== Synaptogyrin (SYNGR2) in Sus scrofa ==

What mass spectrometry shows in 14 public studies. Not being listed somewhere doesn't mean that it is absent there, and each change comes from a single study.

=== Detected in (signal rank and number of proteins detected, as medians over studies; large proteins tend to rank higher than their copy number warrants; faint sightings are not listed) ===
- pancreatic ductal organoids | #690 of 8300 (1 study)
- stomach fundus | #470 of 2400 (1 study)
- lung | #920 of 6100 (1 study)
- lung | #1400 of 4600 (1 study)
- proximal colon | #1200 of 3500 (1 study)
- ileum | #1200 of 3300 (1 study)
- longissimus dorsi muscle | #1600 of 5100 (1 study)
- stomach pylorus | #1300 of 3000 (1 study)
- glomerulus | #920 of 1400 (1 study)
- heart left ventricle | #1500 of 3500 (1 study)
- IPEC-J2 cells | #1200 of 2000 (1 study)
- IPEC-J2 cells (Sus scrofa with Salmonella enterica) | #1300 of 2100 (1 study)
- pancreas | #2500 of 6900 (1 study)
- cecum | #2000 of 3500 (1 study)
- jejunum | #1900 of 3500 (1 study)
- liver | #2600 of 5600 (1 study)
- pituitary gland | #3700 of 6400 (1 study)
- caudate nucleus | #3500 of 5100 (1 study)
- anterior pituitary cells | #4100 of 6400 (1 study)

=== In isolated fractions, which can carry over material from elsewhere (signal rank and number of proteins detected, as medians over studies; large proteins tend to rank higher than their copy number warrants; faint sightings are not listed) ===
- gastric parietal cells, tubulovesicles | #67 of 2400 (1 study)
- gastric parietal cells, stimulation-associated vesicles | #200 of 2400 (1 study)

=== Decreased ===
- 6 months vs 0 months old, large-body Lijiang pigs, in longissimus dorsi muscle of large-body Lijiang pigs: 1.5x (n=3)